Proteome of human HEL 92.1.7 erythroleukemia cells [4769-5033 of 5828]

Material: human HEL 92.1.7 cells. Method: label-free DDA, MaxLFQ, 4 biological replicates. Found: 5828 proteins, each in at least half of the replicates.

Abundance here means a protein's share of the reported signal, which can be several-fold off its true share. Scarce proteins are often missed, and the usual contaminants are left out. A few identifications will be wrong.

rank	gene	name	share (ppm)	detected_in
4769	DNM1	Dynamin-1	7.6	4/4
4770	SPI1	Transcription factor PU.1	7.6	4/4
4771	ERCC1	DNA excision repair protein ERCC-1	7.6	4/4
4772	TSEN54	tRNA-splicing endonuclease subunit Sen54	7.6	4/4
4773	SLFN13	Schlafen family member 13	7.6	3/4
4774	CLCN7	H(+)/Cl(-) exchange transporter 7	7.6	4/4
4775	KDM5A	Lysine-specific demethylase 5A	7.6	4/4
4776	FAM32A	Protein FAM32A	7.6	3/4
4777	SPTY2D1	Protein SPT2 homolog	7.6	4/4
4778	MED30	Mediator of RNA polymerase II transcription subunit 30	7.5	4/4
4779	ARHGEF12	Rho guanine nucleotide exchange factor 12	7.5	4/4
4780	CDK5RAP1	Mitochondrial tRNA methylthiotransferase CDK5RAP1	7.5	4/4
4781	TMEM164	Transmembrane protein 164	7.5	3/4
4782	DDX60	Probable ATP-dependent RNA helicase DDX60	7.5	4/4
4783	ZNF521	Zinc finger protein 521	7.5	4/4
4784	EEPD1	Endonuclease/exonuclease/phosphatase family domain-containing protein 1	7.5	2/4
4785	PARL	Presenilin-associated rhomboid-like protein, mitochondrial	7.5	4/4
4786	WDR7	WD repeat-containing protein 7	7.5	4/4
4787	RRAS	Ras-related protein R-Ras	7.5	4/4
4788	ZC3H7B	Zinc finger CCCH domain-containing protein 7B	7.5	4/4
4789	CHMP3	Charged multivesicular body protein 3	7.5	4/4
4790	HSD17B7	3-keto-steroid reductase/17-beta-hydroxysteroid dehydrogenase 7	7.5	4/4
4791	INTS10	Integrator complex subunit 10	7.5	4/4
4792	MEAF6	Chromatin modification-related protein MEAF6	7.4	3/4
4793	POLG2	DNA polymerase subunit gamma-2	7.4	4/4
4794	MEN1	Menin	7.4	4/4
4795	MLYCD	Malonyl-CoA decarboxylase, mitochondrial	7.4	4/4
4796	SMG9	Nonsense-mediated mRNA decay factor SMG9	7.4	3/4
4797	BAG3	BAG family molecular chaperone regulator 3	7.4	4/4
4798	DIPK2A	Divergent protein kinase domain 2A	7.4	3/4
4799	ERCC4	DNA repair endonuclease XPF	7.4	4/4
4800	STX16	Syntaxin-16	7.4	4/4
4801	MED27	Mediator of RNA polymerase II transcription subunit 27	7.4	3/4
4802	TBC1D10B	TBC1 domain family member 10B	7.4	3/4
4803	MPC2	Mitochondrial pyruvate carrier 2	7.4	4/4
4804	PDSS2	All trans-polyprenyl-diphosphate synthase PDSS2	7.4	4/4
4805	EIF4ENIF1	Eukaryotic translation initiation factor 4E transporter	7.4	4/4
4806	CD59	CD59 glycoprotein	7.4	4/4
4807	MAU2	MAU2 chromatid cohesion factor homolog	7.4	4/4
4808	CLSPN	Claspin	7.4	4/4
4809	CHCHD1	Small ribosomal subunit protein mS37	7.4	3/4
4810	YJU2	Splicing factor YJU2	7.4	4/4
4811	TRAF6	TNF receptor-associated factor 6	7.4	4/4
4812	GM2A	Ganglioside GM2 activator	7.4	4/4
4813	SMYD3	Histone-lysine N-methyltransferase SMYD3	7.3	4/4
4814	NFATC2IP	NFATC2-interacting protein	7.3	4/4
4815	ECE2	Endothelin-converting enzyme 2	7.3	4/4
4816	C2CD2L	Phospholipid transfer protein C2CD2L	7.3	4/4
4817	BIRC5	Baculoviral IAP repeat-containing protein 5	7.3	4/4
4818	TEC	Tyrosine-protein kinase Tec	7.3	4/4
4819	POLG	DNA polymerase subunit gamma-1	7.3	3/4
4820	XXYLT1	Xyloside xylosyltransferase 1	7.3	4/4
4821	MICU2	Calcium uptake protein 2, mitochondrial	7.3	4/4
4822	SLA2	Src-like-adapter 2	7.3	4/4
4823	SOS1	Son of sevenless homolog 1	7.3	4/4
4824	SURF2	Surfeit locus protein 2	7.3	4/4
4825	IQSEC1	IQ motif and SEC7 domain-containing protein 1	7.3	4/4
4826	VEZF1	Vascular endothelial zinc finger 1	7.3	4/4
4827	MED29	Mediator of RNA polymerase II transcription subunit 29	7.3	4/4
4828	HINT3	Adenosine 5'-monophosphoramidase HINT3	7.3	3/4
4829	CASP10	Caspase-10	7.3	4/4
4830	ISCA1	Iron-sulfur cluster assembly 1 homolog, mitochondrial	7.3	4/4
4831	PKN2	Serine/threonine-protein kinase N2	7.2	4/4
4832	TREX1	Three-prime repair exonuclease 1	7.2	4/4
4833	VKORC1	Vitamin K epoxide reductase complex subunit 1	7.2	4/4
4834	ELP4	Elongator complex protein 4	7.2	4/4
4835	PAPOLG	Poly(A) polymerase gamma	7.2	3/4
4836	TRABD	TraB domain-containing protein	7.2	4/4
4837	C17orf75	Protein Njmu-R1	7.2	3/4
4838	RRM2B	Ribonucleoside-diphosphate reductase subunit M2 B	7.2	4/4
4839	PSMG3	Proteasome assembly chaperone 3	7.2	4/4
4840	DNASE2	Deoxyribonuclease-2-alpha	7.2	4/4
4841	UNG	Uracil-DNA glycosylase	7.2	3/4
4842	SETMAR	Histone-lysine N-methyltransferase SETMAR	7.2	3/4
4843	NCOA1	Nuclear receptor coactivator 1	7.2	4/4
4844	ROBO2	Roundabout homolog 2	7.2	4/4
4845	LRRC41	Leucine-rich repeat-containing protein 41	7.2	4/4
4846	ZNF644	Zinc finger protein 644	7.2	4/4
4847	BRI3BP	BRI3-binding protein	7.2	2/4
4848	SLC27A4	Long-chain fatty acid transport protein 4	7.1	3/4
4849	GET4	Golgi to ER traffic protein 4 homolog	7.1	4/4
4850	COQ7	NADPH-dependent 3-demethoxyubiquinone 3-hydroxylase, mitochondrial	7.1	3/4
4851	PARG	Poly(ADP-ribose) glycohydrolase	7.1	4/4
4852	TRAPPC6B	Trafficking protein particle complex subunit 6B	7.1	4/4
4853	BOLA3	BolA-like protein 3	7.1	4/4
4854	SDR39U1	Epimerase family protein SDR39U1	7.1	4/4
4855	CD320	CD320 antigen	7.1	3/4
4856	CHMP1B	Charged multivesicular body protein 1b	7.1	2/4
4857	AHDC1	Transcription factor Gibbin	7.1	4/4
4858	TRADD	Tumor necrosis factor receptor type 1-associated DEATH domain protein	7.1	4/4
4859	CCDC90B	Coiled-coil domain-containing protein 90B, mitochondrial	7.1	4/4
4860	ELMO2	Engulfment and cell motility protein 2	7.1	3/4
4861	MBOAT2	Membrane-bound glycerophospholipid O-acyltransferase 2	7.1	4/4
4862	ZNF106	Zinc finger protein 106	7.1	3/4
4863	SPINDOC	Spindlin interactor and repressor of chromatin-binding protein	7	3/4
4864	NRM	Nurim	7	4/4
4865	CDK5RAP2	CDK5 regulatory subunit-associated protein 2	7	4/4
4866	CWC25	Pre-mRNA-splicing factor CWC25 homolog	7	4/4
4867	CRYBG1	Beta/gamma crystallin domain-containing protein 1	7	4/4
4868	ADARB1	Double-stranded RNA-specific editase 1	7	4/4
4869	CNNM4	Metal transporter CNNM4	7	2/4
4870	SPNS1	Protein spinster homolog 1	7	4/4
4871	DHRS4	Dehydrogenase/reductase SDR family member 4	7	4/4
4872	EPSTI1	Epithelial-stromal interaction protein 1	7	4/4
4873	DUS1L	tRNA-dihydrouridine(16/17) synthase [NAD(P)(+)]-like	7	4/4
4874	ELMOD2	ELMO domain-containing protein 2	7	4/4
4875	WWP2	NEDD4-like E3 ubiquitin-protein ligase WWP2	7	3/4
4876	FAM241A	Uncharacterized protein FAM241A	7	4/4
4877	TAF12	Transcription initiation factor TFIID subunit 12	7	4/4
4878	FMNL2	Formin-like protein 2	7	3/4
4879	ANKRD13A	Ankyrin repeat domain-containing protein 13A	6.9	4/4
4880	PHF23	PHD finger protein 23	6.9	4/4
4881	BAP1	Ubiquitin carboxyl-terminal hydrolase BAP1	6.9	4/4
4882	SLC39A8	Metal cation symporter ZIP8	6.9	2/4
4883	PPP1R11	E3 ubiquitin-protein ligase PPP1R11	6.9	4/4
4884	MTMR9	Myotubularin-related protein 9	6.9	4/4
4885	WASHC3	WASH complex subunit 3	6.9	4/4
4886	PLEKHG4	Puratrophin-1	6.9	4/4
4887	POP4	Ribonuclease P protein subunit p29	6.9	4/4
4888	RASSF2	Ras association domain-containing protein 2	6.9	4/4
4889	IFT27	Intraflagellar transport protein 27 homolog	6.9	4/4
4890	NFE2	Transcription factor NF-E2 45 kDa subunit	6.9	4/4
4891	VRK3	Serine/threonine-protein kinase VRK3	6.9	4/4
4892	KMT2B	Histone-lysine N-methyltransferase 2B	6.8	4/4
4893	FHIP2A	FHF complex subunit HOOK interacting protein 2A	6.8	4/4
4894	FUCA2	Plasma alpha-L-fucosidase	6.8	4/4
4895	VRK2	Serine/threonine-protein kinase VRK2	6.8	4/4
4896	KLC2	Kinesin light chain 2	6.8	4/4
4897	TGFBRAP1	Transforming growth factor-beta receptor-associated protein 1	6.8	4/4
4898	MRPS18C	Small ribosomal subunit protein bS18m	6.8	2/4
4899	LATS1	Serine/threonine-protein kinase LATS1	6.8	4/4
4900	DEGS1	Sphingolipid delta(4)-desaturase DES1	6.8	3/4
4901	MALSU1	Mitochondrial assembly of ribosomal large subunit protein 1	6.8	4/4
4902	BARD1	BRCA1-associated RING domain protein 1	6.8	3/4
4903	NOTCH2	Neurogenic locus notch homolog protein 2	6.8	4/4
4904	TLK1	Serine/threonine-protein kinase tousled-like 1	6.8	4/4
4905	GON7	EKC/KEOPS complex subunit GON7	6.7	4/4
4906	PRR12	Proline-rich protein 12	6.7	4/4
4907	STK38L	Serine/threonine-protein kinase 38-like	6.7	3/4
4908	DTNBP1	Dysbindin	6.7	4/4
4909	AMDHD2	N-acetylglucosamine-6-phosphate deacetylase	6.7	4/4
4910	RNF169	E3 ubiquitin-protein ligase RNF169	6.7	4/4
4911	RIGI	Antiviral innate immune response receptor RIG-I	6.7	3/4
4912	CENPE	Centromere-associated protein E	6.7	2/4
4913	RBM15B	Putative RNA-binding protein 15B	6.7	4/4
4914	MOB2	MOB kinase activator 2	6.7	4/4
4915	KDM6A/UTY	Lysine-specific demethylase 6A	6.7	4/4
4916	MTG1	Mitochondrial ribosome-associated GTPase 1	6.7	4/4
4917	ARHGAP27	Rho GTPase-activating protein 27	6.7	4/4
4918	MED11	Mediator of RNA polymerase II transcription subunit 11	6.6	3/4
4919	NANP	N-acylneuraminate-9-phosphatase	6.6	4/4
4920	AIDA	Axin interactor, dorsalization-associated protein	6.6	4/4
4921	KMT5A	N-lysine methyltransferase KMT5A	6.6	4/4
4922	PRSS21	Testisin	6.6	4/4
4923	RPS6KB2	Ribosomal protein S6 kinase beta-2	6.6	4/4
4924	SLC12A6	Solute carrier family 12 member 6	6.6	4/4
4925	ZFAND2B	AN1-type zinc finger protein 2B	6.6	4/4
4926	PRMT7	Protein arginine N-methyltransferase 7	6.6	4/4
4927	RUNX1T1	Protein CBFA2T1	6.5	3/4
4928	C19orf47	Uncharacterized protein C19orf47	6.5	4/4
4929	CKS2	Cyclin-dependent kinases regulatory subunit 2	6.5	4/4
4930	NAB2	NGFI-A-binding protein 2	6.5	4/4
4931	RAB43	Ras-related protein Rab-43	6.5	3/4
4932	SETDB1	Histone-lysine N-methyltransferase SETDB1	6.5	4/4
4933	AVL9	Late secretory pathway protein AVL9 homolog	6.5	4/4
4934	SMAD5	Mothers against decapentaplegic homolog 5	6.5	4/4
4935	PPFIBP2	Liprin-beta-2	6.5	4/4
4936	PRORP	Mitochondrial ribonuclease P catalytic subunit	6.5	4/4
4937	TASOR2	Protein TASOR 2	6.5	4/4
4938	STARD7	StAR-related lipid transfer protein 7, mitochondrial	6.5	3/4
4939	MLLT10	Protein AF-10	6.5	4/4
4940	FCGR2A	Low affinity immunoglobulin gamma Fc region receptor II-a	6.4	3/4
4941	AGA	N(4)-(beta-N-acetylglucosaminyl)-L-asparaginase	6.4	3/4
4942	KANSL3	KAT8 regulatory NSL complex subunit 3	6.4	4/4
4943	EHBP1	EH domain-binding protein 1	6.4	4/4
4944	TRAPPC1	Trafficking protein particle complex subunit 1	6.4	4/4
4945	COQ3	Ubiquinone biosynthesis O-methyltransferase, mitochondrial	6.4	4/4
4946	SNX15	Sorting nexin-15	6.4	4/4
4947	ZNG1B	Zinc-regulated GTPase metalloprotein activator 1B	6.4	3/4
4948	LENG1	Leukocyte receptor cluster member 1	6.4	4/4
4949	ALG11	GDP-Man:Man(3)GlcNAc(2)-PP-Dol alpha-1,2-mannosyltransferase	6.4	4/4
4950	TSEN2	tRNA-splicing endonuclease subunit Sen2	6.4	4/4
4951	SSNA1	Microtubule nucleation factor SSNA1	6.4	4/4
4952	GTPBP8	GTP-binding protein 8	6.4	4/4
4953	ATR	Serine/threonine-protein kinase ATR	6.4	4/4
4954	CASP2	Caspase-2	6.4	4/4
4955	YIPF5	Protein YIPF5	6.4	4/4
4956	STX10	Syntaxin-10	6.4	4/4
4957	CHUK	Inhibitor of nuclear factor kappa-B kinase subunit alpha	6.3	4/4
4958	RGS18	Regulator of G-protein signaling 18	6.3	4/4
4959	USP1	Ubiquitin carboxyl-terminal hydrolase 1	6.3	4/4
4960	GOLM1	Golgi membrane protein 1	6.3	4/4
4961	CCNDBP1	Cyclin-D1-binding protein 1	6.3	4/4
4962	NPC1	NPC intracellular cholesterol transporter 1	6.3	4/4
4963	TNFAIP2	Tumor necrosis factor alpha-induced protein 2	6.3	3/4
4964	TRMT10A	tRNA methyltransferase 10 homolog A	6.3	4/4
4965	ZNHIT3	Zinc finger HIT domain-containing protein 3	6.3	4/4
4966	CACTIN	Splicing factor Cactin	6.3	4/4
4967	SLC39A11	Zinc transporter ZIP11	6.3	4/4
4968	PPP6R2	Serine/threonine-protein phosphatase 6 regulatory subunit 2	6.3	4/4
4969	NUB1	NEDD8 ultimate buster 1	6.3	4/4
4970	POP7	Ribonuclease P protein subunit p20	6.3	4/4
4971	TNRC6B	Trinucleotide repeat-containing gene 6B protein	6.3	4/4
4972	BORCS7	BLOC-1-related complex subunit 7	6.3	4/4
4973	NLRX1	NLR family member X1	6.2	4/4
4974	PROSER1	Proline and serine-rich protein 1	6.2	4/4
4975	ERMAP	Erythroid membrane-associated protein	6.2	3/4
4976	SLC39A3	Zinc transporter ZIP3	6.2	3/4
4977	PPP1R12C	Protein phosphatase 1 regulatory subunit 12C	6.2	4/4
4978	HDAC4	Histone deacetylase 4	6.2	3/4
4979	DOLPP1	Dolichyldiphosphatase 1	6.2	3/4
4980	PARP10	Protein mono-ADP-ribosyltransferase PARP10	6.2	3/4
4981	HERC5	E3 ISG15--protein ligase HERC5	6.2	3/4
4982	MED6	Mediator of RNA polymerase II transcription subunit 6	6.2	4/4
4983	TCP11L1	T-complex protein 11-like protein 1	6.1	3/4
4984	L3MBTL3	Lethal(3)malignant brain tumor-like protein 3	6.1	4/4
4985	CETN2	Centrin-2	6.1	4/4
4986	RTN2	Reticulon-2	6.1	3/4
4987	PURB	Transcriptional regulator protein Pur-beta	6.1	4/4
4988	DUS2	tRNA-dihydrouridine(20) synthase [NAD(P)+]-like	6.1	3/4
4989	N4BP1	NEDD4-binding protein 1	6.1	4/4
4990	SIPA1L1	Signal-induced proliferation-associated 1-like protein 1	6.1	4/4
4991	KDM4B	Lysine-specific demethylase 4B	6.1	4/4
4992	ATP2B1	Plasma membrane calcium-transporting ATPase 1	6.1	4/4
4993	MRPL35	Large ribosomal subunit protein bL35m	6.1	4/4
4994	ADIPOR2	Adiponectin receptor protein 2	6.1	4/4
4995	NFIC	Nuclear factor 1 C-type	6.1	4/4
4996	RAI1	Retinoic acid-induced protein 1	6.1	3/4
4997	MTURN	Maturin	6.1	3/4
4998	PARP2	Poly [ADP-ribose] polymerase 2	6.1	4/4
4999	THADA	tRNA (32-2'-O)-methyltransferase regulator THADA	6.1	4/4
5000	ABHD17B	Alpha/beta hydrolase domain-containing protein 17B	6.1	3/4
5001	SHPRH	E3 ubiquitin-protein ligase SHPRH	6.1	2/4
5002	YAF2	YY1-associated factor 2	6.1	4/4
5003	MIOS	GATOR2 complex protein MIOS	6.1	3/4
5004	RBM45	RNA-binding protein 45	6.1	3/4
5005	SEC61G	Protein transport protein Sec61 subunit gamma	6.1	2/4
5006	DYM	Dymeclin	6	4/4
5007	AIRIM	AFG2-interacting ribosome maturation factor	6	4/4
5008	PBX3	Pre-B-cell leukemia transcription factor 3	6	2/4
5009	MCTP2	Multiple C2 and transmembrane domain-containing protein 2	6	4/4
5010	SLC30A1	Proton-coupled zinc antiporter SLC30A1	6	4/4
5011	MAP3K4	Mitogen-activated protein kinase kinase kinase 4	6	4/4
5012	RAB11FIP5	Rab11 family-interacting protein 5	6	4/4
5013	LY6G6F	Lymphocyte antigen 6 complex locus protein G6f	6	2/4
5014	CLK2	Dual specificity protein kinase CLK2	6	4/4
5015	DUSP11	RNA/RNP complex-1-interacting phosphatase	6	3/4
5016	TENT4B	Terminal nucleotidyltransferase 4B	6	4/4
5017	C5orf22	UPF0489 protein C5orf22	6	4/4
5018	MYO19	Unconventional myosin-XIX	6	4/4
5019	VSIR	V-type immunoglobulin domain-containing suppressor of T-cell activation	6	4/4
5020	MED10	Mediator of RNA polymerase II transcription subunit 10	6	4/4
5021	RANBP10	Ran-binding protein 10	6	4/4
5022	TSSC4	U5 small nuclear ribonucleoprotein TSSC4	6	4/4
5023	UBE2F	NEDD8-conjugating enzyme UBE2F	6	4/4
5024	COX19	Cytochrome c oxidase assembly protein COX19	6	4/4
5025	TMEM245	Transmembrane protein 245	6	4/4
5026	TGOLN2	Trans-Golgi network integral membrane protein 2	6	4/4
5027	NUDT12	NAD-capped RNA hydrolase NUDT12	6	2/4
5028	DNAJC15	DnaJ homolog subfamily C member 15	5.9	4/4
5029	ZNF346	Zinc finger protein 346	5.9	4/4
5030	NACC1	Nucleus accumbens-associated protein 1	5.9	3/4
5031	SLC25A17	Peroxisomal membrane protein PMP34	5.9	4/4
5032	DCAF11	DDB1- and CUL4-associated factor 11	5.9	4/4
5033	PDPK1/PDPK2P	3-phosphoinositide-dependent protein kinase 1	5.9	4/4